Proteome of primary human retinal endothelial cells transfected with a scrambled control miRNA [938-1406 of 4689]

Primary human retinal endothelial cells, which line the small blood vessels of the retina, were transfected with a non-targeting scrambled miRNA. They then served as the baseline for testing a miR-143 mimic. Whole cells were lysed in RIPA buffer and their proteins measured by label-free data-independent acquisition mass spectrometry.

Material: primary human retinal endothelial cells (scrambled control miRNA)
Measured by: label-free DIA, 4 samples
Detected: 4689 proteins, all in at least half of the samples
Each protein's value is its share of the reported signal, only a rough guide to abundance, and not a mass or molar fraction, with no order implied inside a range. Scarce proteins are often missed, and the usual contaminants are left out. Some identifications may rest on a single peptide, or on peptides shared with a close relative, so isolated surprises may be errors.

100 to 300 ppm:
ABCE1 (ATP-binding cassette sub-family E member 1)
ABCF3 (ATP-binding cassette sub-family F member 3)
ABHD10 (Palmitoyl-protein thioesterase ABHD10, mitochondrial)
ABRACL (Costars family protein ABRACL)
ACAA2 (3-ketoacyl-CoA thiolase, mitochondrial)
ACACA (Acetyl-CoA carboxylase 1)
ACAT2 (Acetyl-CoA acetyltransferase, cytosolic)
ACIN1 (Apoptotic chromatin condensation inducer in the nucleus)
ACP1 (Low molecular weight phosphotyrosine protein phosphatase)
ACTL6A (Actin-like protein 6A)
ADAM10 (Disintegrin and metalloproteinase domain-containing protein 10)
ADAR (Double-stranded RNA-specific adenosine deaminase)
ADK (Adenosine kinase)
ADSL (Adenylosuccinate lyase)
AFAP1 (Actin filament-associated protein 1)
AGO2 (Protein argonaute-2)
AGPS (Alkyldihydroxyacetonephosphate synthase, peroxisomal)
AIFM1 (Apoptosis-inducing factor 1, mitochondrial)
AIMP1 (Aminoacyl tRNA synthase complex-interacting multifunctional protein 1)
AK3 (GTP:AMP phosphotransferase AK3, mitochondrial)
AKAP12 (A-kinase anchor protein 12)
AKR7A2 (Aflatoxin B1 aldehyde reductase member 2)
ALCAM (CD166 antigen)
ALDH7A1 (Alpha-aminoadipic semialdehyde dehydrogenase)
ALDH9A1 (4-trimethylaminobutyraldehyde dehydrogenase)
ANXA7 (Annexin A7)
AP2A2 (AP-2 complex subunit alpha-2)
AP2B1 (AP-2 complex subunit beta)
AP2S1 (AP-2 complex subunit sigma)
AP3D1 (AP-3 complex subunit delta-1)
AP3S1 (AP-3 complex subunit sigma-1)
APAF1 (Apoptotic protease-activating factor 1)
API5 (Apoptosis inhibitor 5)
APLP2 (Amyloid beta precursor like protein 2)
APP (Amyloid-beta precursor protein)
APRT (Adenine phosphoribosyltransferase)
AQR (RNA helicase aquarius)
ARF6 (ADP-ribosylation factor 6)
ARHGAP18 (Rho GTPase-activating protein 18)
ARHGEF2 (Rho guanine nucleotide exchange factor 2)
ARL1 (ADP-ribosylation factor-like protein 1)
ARL2 (ADP-ribosylation factor-like protein 2)
ARL8B (ADP-ribosylation factor-like protein 8B)
ARMCX1 (Armadillo repeat-containing X-linked protein 1)
ARPC5L (Actin-related protein 2/3 complex subunit 5-like protein)
ARRB1 (Beta-arrestin-1)
ASPH (Aspartyl/asparaginyl beta-hydroxylase)
ATAD3B (ATPase family AAA domain-containing protein 3B)
ATP5F1E/ATP5F1EP2 (ATP synthase F(1) complex subunit epsilon, mitochondrial)
ATP5MK (ATP synthase F(0) complex subunit k, mitochondrial)
ATP6V1A (V-type proton ATPase catalytic subunit A)
ATP6V1B2 (V-type proton ATPase subunit B, brain isoform)
ATP6V1G1 (V-type proton ATPase subunit G 1)
ATXN2L (Ataxin-2-like protein)
BCAP31 (B-cell receptor-associated protein 31)
BCAR1 (Breast cancer anti-estrogen resistance protein 1)
BCCIP (BRCA2 and CDKN1A-interacting protein)
BLVRB (Flavin reductase (NADPH))
CAB39 (Calcium-binding protein 39)
CAPG (Macrophage-capping protein)
CASP3 (Caspase-3)
CASP7 (Caspase-7)
CAST (Calpastatin)
CCDC124 (Coiled-coil domain-containing protein 124)
CCDC47 (PAT complex subunit CCDC47)
CCDC50 (Coiled-coil domain-containing protein 50)
CD109 (CD109 antigen)
CDC42BPB (Serine/threonine-protein kinase MRCK beta)
CDC5L (Cell division cycle 5-like protein)
CELF1 (CUGBP Elav-like family member 1)
CEP170 (Centrosomal protein of 170 kDa)
CGGBP1 (CGG triplet repeat-binding protein 1)
CHMP4B (Charged multivesicular body protein 4b)
CIRBP (Cold-inducible RNA-binding protein)
CKAP5 (Cytoskeleton-associated protein 5)
CLEC14A (C-type lectin domain family 14 member A)
CLIC4 (Chloride intracellular channel protein 4)
CLINT1 (Clathrin interactor 1)
CMPK1 (UMP-CMP kinase)
COMT (Catechol O-methyltransferase)
COPS2 (COP9 signalosome complex subunit 2)
COPS3 (COP9 signalosome complex subunit 3)
COX6C (Cytochrome c oxidase subunit 6C)
COX7A2 (Cytochrome c oxidase subunit 7A2, mitochondrial)
CPNE8 (Copine-8)
CPOX (Oxygen-dependent coproporphyrinogen-III oxidase, mitochondrial)
CPPED1 (Serine/threonine-protein phosphatase CPPED1)
CPSF1 (Cleavage and polyadenylation specificity factor subunit 1)
CPSF6 (Cleavage and polyadenylation specificity factor subunit 6)
CPSF7 (Cleavage and polyadenylation specificity factor subunit 7)
CRTAP (Cartilage-associated protein)
CRYZL1 (Quinone oxidoreductase-like protein 1)
CSK (Tyrosine-protein kinase CSK)
CSTB (Cystatin-B)
CTBP2 (C-terminal-binding protein 2)
CTNNBL1 (Beta-catenin-like protein 1)
CUL4B (Cullin-4B)
CYB5B (Cytochrome b5 type B)
CYFIP1 (Cytoplasmic FMR1-interacting protein 1)
DBN1 (Drebrin)
DBNL (Drebrin-like protein)
DCTN4 (Dynactin subunit 4)
DDX19A (ATP-dependent RNA helicase DDX19A)
DDX27 (Probable ATP-dependent RNA helicase DDX27)
DDX42 (ATP-dependent RNA helicase DDX42)
DDX46 (Probable ATP-dependent RNA helicase DDX46)
DHCR24 (Delta(24)-sterol reductase)
DHCR7 (7-dehydrocholesterol reductase)
DHX16 (Pre-mRNA-splicing factor ATP-dependent RNA helicase DHX16)
DIAPH1 (Protein diaphanous homolog 1)
DIS3L2 (DIS3-like exonuclease 2)
DKC1 (H/ACA ribonucleoprotein complex subunit DKC1)
DLAT (Dihydrolipoyllysine-residue acetyltransferase component of pyruvate dehydrogenase complex, mitochondrial)
DLG1 (Disks large homolog 1)
DNAJA1 (DnaJ homolog subfamily A member 1)
DNAJA2 (DnaJ homolog subfamily A member 2)
DNAJB1 (DnaJ homolog subfamily B member 1)
DNAJB11 (DnaJ homolog subfamily B member 11)
DNAJC13 (DnaJ homolog subfamily C member 13)
DNAJC7 (DnaJ homolog subfamily C member 7)
DOCK9 (Dedicator of cytokinesis protein 9)
DPM1 (Dolichol-phosphate mannosyltransferase subunit 1)
DPP3 (Dipeptidyl peptidase 3)
DRG1 (Developmentally-regulated GTP-binding protein 1)
DYNC1I2 (Cytoplasmic dynein 1 intermediate chain 2)
DYNC1LI1 (Cytoplasmic dynein 1 light intermediate chain 1)
ECH1 (Delta(3,5)-Delta(2,4)-dienoyl-CoA isomerase, mitochondrial)
EEF1B2 (Elongation factor 1-beta)
EEF1E1 (Eukaryotic translation elongation factor 1 epsilon-1)
EIF2AK2 (Interferon-induced, double-stranded RNA-activated protein kinase)
EIF2B5 (Translation initiation factor eIF2B subunit epsilon)
EIF3H (Eukaryotic translation initiation factor 3 subunit H)
EIF3I (Eukaryotic translation initiation factor 3 subunit I)
EIF3J (Eukaryotic translation initiation factor 3 subunit J)
EIF3M (Eukaryotic translation initiation factor 3 subunit M)
EMC1 (ER membrane protein complex subunit 1)
EMC7 (Endoplasmic reticulum membrane protein complex subunit 7)
EMD (Emerin)
EMG1 (Ribosomal RNA small subunit methyltransferase NEP1)
ENDOD1 (Endonuclease domain-containing 1 protein)
EOGT (EGF domain-specific O-linked N-acetylglucosamine transferase)
ERAP1 (Endoplasmic reticulum aminopeptidase 1)
ERGIC1 (Endoplasmic reticulum-Golgi intermediate compartment protein 1)
ERP29 (Endoplasmic reticulum resident protein 29)
ESAM (Endothelial cell-selective adhesion molecule)
ETFA (Electron transfer flavoprotein subunit alpha, mitochondrial)
ETFB (Electron transfer flavoprotein subunit beta)
FADS2 (Acyl-CoA 6-desaturase)
FAM120A (Constitutive coactivator of PPAR-gamma-like protein 1)
FAM50A (Protein FAM50A)
FBL (rRNA 2'-O-methyltransferase fibrillarin)
FBLIM1 (Filamin-binding LIM protein 1)
FDXR (NADPH:adrenodoxin oxidoreductase, mitochondrial)
FERMT2 (Fermitin family homolog 2)
FIP1L1 (Pre-mRNA 3'-end-processing factor FIP1)
FKBP4 (Peptidyl-prolyl cis-trans isomerase FKBP4)
FKBP5 (Peptidyl-prolyl cis-trans isomerase FKBP5)
FUBP1 (Far upstream element-binding protein 1)
FYTTD1 (UAP56-interacting factor)
GALNT2 (Polypeptide N-acetylgalactosaminyltransferase 2)
GAPVD1 (GTPase-activating protein and VPS9 domain-containing protein 1)
GCLM (Glutamate--cysteine ligase regulatory subunit)
GCN1 (Stalled ribosome sensor GCN1)
GDI1 (Rab GDP dissociation inhibitor alpha)
GFPT2 (Glutamine--fructose-6-phosphate aminotransferase [isomerizing] 2)
GFUS (GDP-L-fucose synthase)
GGH (Gamma-glutamyl hydrolase)
GMPPA (Mannose-1-phosphate guanylyltransferase regulatory subunit alpha)
GNPNAT1 (Glucosamine 6-phosphate N-acetyltransferase)
GOLT1B (Vesicle transport protein GOT1B)
GOT1 (Aspartate aminotransferase, cytoplasmic)
GPD2 (Glycerol-3-phosphate dehydrogenase, mitochondrial)
GPS1 (COP9 signalosome complex subunit 1)
GPX4 (Phospholipid hydroperoxide glutathione peroxidase GPX4)
GRHPR (Glyoxylate reductase/hydroxypyruvate reductase)
GSDMD (Gasdermin-D)
GSN (Gelsolin)
GSPT2 (Eukaryotic peptide chain release factor GTP-binding subunit ERF3B)
GSS (Glutathione synthetase)
GTPBP4 (GTP-binding protein 4)
GYG1 (Glycogenin-1)
H1-0 (Histone H1.0)
H1-10 (Histone H1.10)
HACD3 (Very-long-chain (3R)-3-hydroxyacyl-CoA dehydratase 3)
HADH (Hydroxyacyl-coenzyme A dehydrogenase, mitochondrial)
HCLS1 (Hematopoietic lineage cell-specific protein)
HGS (Hepatocyte growth factor-regulated tyrosine kinase substrate)
HIP1R (Huntingtin-interacting protein 1-related protein)
HLA-A (HLA class I histocompatibility antigen, A alpha chain)
HLA-B (HLA class I histocompatibility antigen, B alpha chain)
HP1BP3 (Heterochromatin protein 1-binding protein 3)
HPRT1 (Hypoxanthine-guanine phosphoribosyltransferase)
HSD17B4 (Peroxisomal multifunctional enzyme type 2)
IDE (Insulin-degrading enzyme)
IK (Protein Red)
IL6ST (Interleukin-6 receptor subunit beta)
IMMT (MICOS complex subunit MIC60)
INPPL1 (Phosphatidylinositol 3,4,5-trisphosphate 5-phosphatase 2)
INTS10 (Integrator complex subunit 10)
IPO9 (Importin-9)
IRF2 (Interferon regulatory factor 2)
ITGA6 (Integrin alpha-6)
ITPRID2 (Protein ITPRID2)
JAK1 (Tyrosine-protein kinase JAK1)
JMJD6 (Bifunctional arginine demethylase and lysyl-hydroxylase JMJD6)
JPT2 (Jupiter microtubule associated homolog 2)
JUP (Junction plakoglobin)
KDSR (3-ketodihydrosphingosine reductase)
KPNA1 (Importin subunit alpha-5)
KPNA4 (Importin subunit alpha-3)
LAMA4 (Laminin subunit alpha-4)
LETM1 (Mitochondrial proton/calcium exchanger protein)
LIMS3/LIMS4 (LIM and senescent cell antigen-like-containing domain protein 3)
LPCAT2 (Lysophosphatidylcholine acyltransferase 2)
LPP (Lipoma-preferred partner)
LRRC40 (Leucine-rich repeat-containing protein 40)
LRRC47 (Leucine-rich repeat-containing protein 47)
LSM12 (Protein LSM12)
LSM4 (U6 snRNA-associated Sm-like protein LSm4)
MAGOHB (Protein mago nashi homolog 2)
MAP1S (Microtubule-associated protein 1S)
MAP2K2 (Dual specificity mitogen-activated protein kinase kinase 2)
MAPK3 (Mitogen-activated protein kinase 3)
MBOAT7 (Membrane-bound acylglycerophosphatidylinositol O-acyltransferase MBOAT7)
MCAT (Malonyl-CoA-acyl carrier protein transacylase, mitochondrial)
MCM4 (DNA replication licensing factor MCM4)
MCM6 (DNA replication licensing factor MCM6)
MCM7 (DNA replication licensing factor MCM7)
ME2 (NAD-dependent malic enzyme, mitochondrial)
MGP (Matrix Gla protein)
MIA3 (Transport and Golgi organization protein 1 homolog)
MICAL2 ([F-actin]-monooxygenase MICAL2)
MMRN1 (Multimerin-1)
MRPL11 (Large ribosomal subunit protein uL11m)
MRPL15 (Large ribosomal subunit protein uL15m)
MRPL17 (Large ribosomal subunit protein bL17m)
MRPL19 (Large ribosomal subunit protein bL19m)
MRPL22 (Large ribosomal subunit protein uL22m)
MRPS34 (Small ribosomal subunit protein mS34)
MRRF (Ribosome-recycling factor, mitochondrial)
MRTO4 (mRNA turnover protein 4 homolog)
MSH2 (DNA mismatch repair protein Msh2)
MTCH2 (Mitochondrial carrier homolog 2)
MTHFD1L (Monofunctional C1-tetrahydrofolate synthase, mitochondrial)
MTREX (Exosome RNA helicase MTR4)
MYL6B (Myosin light chain 6B)
NAP1L1 (Nucleosome assembly protein 1-like 1)
NAPA (Alpha-soluble NSF attachment protein)
NAT10 (RNA cytidine acetyltransferase)
NCLN (BOS complex subunit NCLN)
NCOR1 (Nuclear receptor corepressor 1)
NCSTN (Nicastrin)
NDUFA11 (NADH dehydrogenase [ubiquinone] 1 alpha subcomplex subunit 11)
NDUFAF2 (NADH dehydrogenase [ubiquinone] 1 alpha subcomplex assembly factor 2)
NDUFB10 (NADH dehydrogenase [ubiquinone] 1 beta subcomplex subunit 10)
NDUFB9 (NADH dehydrogenase [ubiquinone] 1 beta subcomplex subunit 9)
NDUFS1 (NADH-ubiquinone oxidoreductase 75 kDa subunit, mitochondrial)
NDUFV1 (NADH dehydrogenase [ubiquinone] flavoprotein 1, mitochondrial)
NMT1 (Glycylpeptide N-tetradecanoyltransferase 1)
NMT2 (Glycylpeptide N-tetradecanoyltransferase 2)
NOP2 (28S rRNA (cytosine(4447)-C(5))-methyltransferase)
NOS3 (Nitric oxide synthase 3)
NPLOC4 (Nuclear protein localization protein 4 homolog)
NRDC (Nardilysin)
NRP1 (Neuropilin-1)
NSDHL (Sterol-4-alpha-carboxylate 3-dehydrogenase, decarboxylating)
NT5DC2 (5'-nucleotidase domain-containing protein 2)
NT5E (5'-nucleotidase)
NUDCD1 (NudC domain-containing protein 1)
NUP133 (Nuclear pore complex protein Nup133)
NUP50 (Nuclear pore complex protein Nup50)
NUP98 (Nuclear pore complex protein Nup98-Nup96)
OSBP (Oxysterol-binding protein 1)
OTUB1 (Ubiquitin thioesterase OTUB1)
OXCT1 (Succinyl-CoA:3-ketoacid coenzyme A transferase 1, mitochondrial)
P4HA1 (Prolyl 4-hydroxylase subunit alpha-1)
PABPN1 (Polyadenylate-binding protein 2)
PACS1 (Phosphofurin acidic cluster sorting protein 1)
PALMD (Palmdelphin)
PAPSS1 (Bifunctional 3'-phosphoadenosine 5'-phosphosulfate synthase 1)
PARP4 (Protein mono-ADP-ribosyltransferase PARP4)
PARVA (Alpha-parvin)
PAWR (PRKC apoptosis WT1 regulator protein)
PAXBP1 (PAX3- and PAX7-binding protein 1)
PCCB (Propionyl-CoA carboxylase beta chain, mitochondrial)
PCNA (Proliferating cell nuclear antigen)
PCNP (PEST proteolytic signal-containing nuclear protein)
PCYOX1 (Prenylcysteine oxidase 1)
PDHB (Pyruvate dehydrogenase E1 component subunit beta, mitochondrial)
PDS5A (Sister chromatid cohesion protein PDS5 homolog A)
PFKM (ATP-dependent 6-phosphofructokinase, muscle type)
PGM3 (Phosphoacetylglucosamine mutase)
PHGDH (D-3-phosphoglycerate dehydrogenase)
PICALM (Phosphatidylinositol-binding clathrin assembly protein)
PIK3C2A (Phosphatidylinositol 4-phosphate 3-kinase C2 domain-containing subunit alpha)
PITPNB (Phosphatidylinositol transfer protein beta isoform)
PKN1 (Serine/threonine-protein kinase N1)
PLAA (Phospholipase A-2-activating protein)
PLCB3 (1-phosphatidylinositol 4,5-bisphosphate phosphodiesterase beta-3)
PLCG1 (1-phosphatidylinositol 4,5-bisphosphate phosphodiesterase gamma-1)
PLIN3 (Perilipin-3)
PLXND1 (Plexin-D1)
PML (Protein PML)
PMVK (Phosphomevalonate kinase)
PNN (Pinin)
PODXL (Podocalyxin)
POLD1 (DNA polymerase delta catalytic subunit)
PON2 (Serum paraoxonase/arylesterase 2)
POR (NADPH--cytochrome P450 reductase)
PPID (Peptidyl-prolyl cis-trans isomerase D)
PPM1F (Protein phosphatase 1F)
PPP1CB (Serine/threonine-protein phosphatase PP1-beta catalytic subunit)
PPP1R12A (Protein phosphatase 1 regulatory subunit 12A)
PPP1R18 (Phostensin)
PPP1R7 (Protein phosphatase 1 regulatory subunit 7)
PPP2R1A (Serine/threonine-protein phosphatase 2A 65 kDa regulatory subunit A alpha isoform)
PPP2R2A (Serine/threonine-protein phosphatase 2A 55 kDa regulatory subunit B alpha isoform)
PPP2R5D (Serine/threonine-protein phosphatase 2A 56 kDa regulatory subunit delta isoform)
PPP3CA (Protein phosphatase 3 catalytic subunit alpha)
PQBP1 (Polyglutamine-binding protein 1)
PREP (Prolyl endopeptidase)
PRKACB (cAMP-dependent protein kinase catalytic subunit beta)
PRKAR2A (cAMP-dependent protein kinase type II-alpha regulatory subunit)
PRKCSH (Glucosidase 2 subunit beta)
PRPF40A (Pre-mRNA-processing factor 40 homolog A)
PSMB2 (Proteasome subunit beta type-2)
PSMB6 (Proteasome subunit beta type-6)
PSMD5 (26S proteasome non-ATPase regulatory subunit 5)
PSMD9 (26S proteasome non-ATPase regulatory subunit 9)
PSME1 (Proteasome activator complex subunit 1)
PSME3 (Proteasome activator complex subunit 3)
PTPA (Serine/threonine-protein phosphatase 2A activator)
PTPRE (Receptor-type tyrosine-protein phosphatase epsilon)
PYCR1 (Pyrroline-5-carboxylate reductase 1, mitochondrial)
PYGB (Glycogen phosphorylase, brain form)
QDPR (Dihydropteridine reductase)
RAB10 (Ras-related protein Rab-10)
RAB1A (Ras-related protein Rab-1A)
RAB32 (Ras-related protein Rab-32)
RABL6 (Rab-like protein 6)
RAC2 (Ras-related C3 botulinum toxin substrate 2)
RAD50 (DNA repair protein RAD50)
RAE1 (mRNA export factor RAE1)
RAI14 (Ankycorbin)
RANBP2 (E3 SUMO-protein ligase RanBP2)
RANGAP1 (Ran GTPase-activating protein 1)
RAP2B (Ras-related protein Rap-2b)
RASIP1 (Ras-interacting protein 1)
RDH11 (Retinol dehydrogenase 11)
REEP5 (Receptor expression-enhancing protein 5)
RELA (Transcription factor p65)
RIC8A (Chaperone Ric-8A)
RNF213 (E3 ubiquitin-protein ligase RNF213)
RNPEP (Aminopeptidase B)
RNPS1 (RNA-binding protein with serine-rich domain 1)
RO60 (RNA-binding protein RO60)
ROCK2 (Rho-associated protein kinase 2)
RPA1 (Replication protein A 70 kDa DNA-binding subunit)
RPS12 (Small ribosomal subunit protein eS12)
RTCA (RNA 3'-terminal phosphate cyclase)
RTN3 (Reticulon-3)
SAMM50 (Sorting and assembly machinery component 50 homolog)
SAR1A (Small COPII coat GTPase SAR1A)
SAR1B (Small COPII coat GTPase SAR1B)
SCCPDH (Saccharopine dehydrogenase-like oxidoreductase)
SDHA (Succinate dehydrogenase [ubiquinone] flavoprotein subunit, mitochondrial)
SEC11A (Signal peptidase complex catalytic subunit SEC11A)
SEC23IP (SEC23-interacting protein)
SEC24D (Protein transport protein Sec24D)
SEC61A1 (Protein transport protein Sec61 subunit alpha isoform 1)
SEC61B (Protein transport protein Sec61 subunit beta)
SERPINB2 (Plasminogen activator inhibitor 2)
SETD3 (Actin-histidine N-methyltransferase)
SF3A1 (Splicing factor 3A subunit 1)
SF3A3 (Splicing factor 3A subunit 3)
SGSH (N-sulphoglucosamine sulphohydrolase)
SH3GLB1 (Endophilin-B1)
SLK (STE20-like serine/threonine-protein kinase)
SMAD1 (Mothers against decapentaplegic homolog 1)
SMARCA1 (SWI/SNF-related matrix-associated actin-dependent regulator of chromatin subfamily A member 1)
SMARCC1 (SWI/SNF complex subunit SMARCC1)
SMU1 (WD40 repeat-containing protein SMU1)
SNRNP200 (U5 small nuclear ribonucleoprotein 200 kDa helicase)
SNRPA (U1 small nuclear ribonucleoprotein A)
SNRPB2 (U2 small nuclear ribonucleoprotein B'')
SNRPC (U1 small nuclear ribonucleoprotein C)
SNU13 (NHP2-like protein 1)
SNX1 (Sorting nexin-1)
SNX12 (Sorting nexin-12)
SNX2 (Sorting nexin-2)
SNX3 (Sorting nexin-3)
SNX6 (Sorting nexin-6)
SNX9 (Sorting nexin-9)
SP100 (Nuclear autoantigen Sp-100)
SPAG7 (Sperm-associated antigen 7)
SPCS3 (Signal peptidase complex subunit 3)
SPTLC1 (Serine palmitoyltransferase 1)
SRP19 (Signal recognition particle 19 kDa protein)
SRP68 (Signal recognition particle subunit SRP68)
SRP72 (Signal recognition particle subunit SRP72)
SRPRA (Signal recognition particle receptor subunit alpha)
SRRM2 (Serine/arginine repetitive matrix protein 2)
SSR1 (Translocon-associated protein subunit alpha)
SSRP1 (FACT complex subunit SSRP1)
STAB1 (Stabilin-1)
STAT1 (Signal transducer and activator of transcription 1-alpha/beta)
STAT3 (Signal transducer and activator of transcription 3)
STAU1 (Double-stranded RNA-binding protein Staufen homolog 1)
STRAP (Serine-threonine kinase receptor-associated protein)
STT3B (Dolichyl-diphosphooligosaccharide--protein glycosyltransferase subunit STT3B)
STX12 (Syntaxin-12)
SUCLG1 (Succinate--CoA ligase [ADP/GDP-forming] subunit alpha, mitochondrial)
SUGT1 (Protein SGT1 homolog)
SUMO1 (Small ubiquitin-related modifier 1)
SUN1 (SUN domain-containing protein 1)
SVIL (Supervillin)
SYMPK (Symplekin)
SYNPO (Synaptopodin)
TBCB (Tubulin-folding cofactor B)
TCERG1 (Transcription elongation regulator 1)
TECR (Very-long-chain enoyl-CoA reductase)
TEK (Angiopoietin-1 receptor)
TGFB1 (Transforming growth factor beta-1 proprotein)
TGFBR2 (TGF-beta receptor type-2)
THYN1 (Thymocyte nuclear protein 1)
TIMM44 (Mitochondrial import inner membrane translocase subunit TIM44)
TJP1 (Tight junction protein 1)
TMED5 (Transmembrane emp24 domain-containing protein 5)
TMED7 (Transmembrane emp24 domain-containing protein 7)
TMEM165 (Putative divalent cation/proton antiporter TMEM165)
TNKS1BP1 (182 kDa tankyrase-1-binding protein)
TOMM70 (Mitochondrial import receptor subunit TOM70)
TOP2A (DNA topoisomerase 2-alpha)
TOP2B (DNA topoisomerase 2-beta)
TP53I3 (Quinone oxidoreductase PIG3)
TPP2 (Tripeptidyl-peptidase 2)
TRIM25 (E3 ubiquitin/ISG15 ligase TRIM25)
TRIOBP (TRIO and F-actin-binding protein)
TSN (Translin)
TSPO (Translocator protein)
TUBAL3 (Tubulin alpha chain-like 3)
TWF1 (Twinfilin-1)
TWF2 (Twinfilin-2)
U2SURP (U2 snRNP-associated SURP motif-containing protein)
UBA6 (Ubiquitin-like modifier-activating enzyme 6)
UBAP2L (Ubiquitin-associated protein 2-like)
UBE2H (Ubiquitin-conjugating enzyme E2 H)
UBE2I (SUMO-conjugating enzyme UBC9)
UBE2K (Ubiquitin-conjugating enzyme E2 K)
UBE2V1 (Ubiquitin-conjugating enzyme E2 variant 1)
UBXN1 (UBX domain-containing protein 1)
UCHL5 (Ubiquitin carboxyl-terminal hydrolase isozyme L5)
UFL1 (E3 UFM1-protein ligase 1)
UGDH (UDP-glucose 6-dehydrogenase)
UNC45A (Protein unc-45 homolog A)
USP7 (Ubiquitin carboxyl-terminal hydrolase 7)
VAMP5 (Vesicle-associated membrane protein 5)
VASP (Vasodilator-stimulated phosphoprotein)
VPS26C (Vacuolar protein sorting-associated protein 26C)
VTA1 (Vacuolar protein sorting-associated protein VTA1 homolog)
WBP11 (WW domain-binding protein 11)
WDR11 (WD repeat-containing protein 11)
WDR77 (Methylosome protein WDR77)
XPOT (Exportin-T)
XRN2 (5'-3' exoribonuclease 2)
YBX3 (Y-box-binding protein 3)
YES1 (Tyrosine-protein kinase Yes)
ZFR (Zinc finger RNA-binding protein)
ZNF207 (BUB3-interacting and GLEBS motif-containing protein ZNF207)